Title: Drosophila melanogaster BTBD9 (BTB/POZ domain-containing protein 9)

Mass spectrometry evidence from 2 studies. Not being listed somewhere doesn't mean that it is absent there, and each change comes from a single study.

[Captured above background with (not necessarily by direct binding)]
- anti-FLAG pull-downs from nuclear extracts of Drosophila melanogaster early embryos | FLAG-HA-dSetDB1 pull-down vs control pull-down | quantified only in dSetDB1 wild-type (n=3)
- anti-GFP pull-downs from ovaries of transgenic Drosophila melanogaster flies | Hrp48-GFP pull-down vs GFP alone | quantified only in Hrp48 (n=3)
- anti-GFP pull-downs from ovaries of transgenic Drosophila melanogaster flies | Vasa-GFP pull-down vs GFP alone | quantified only in Vasa (n=3)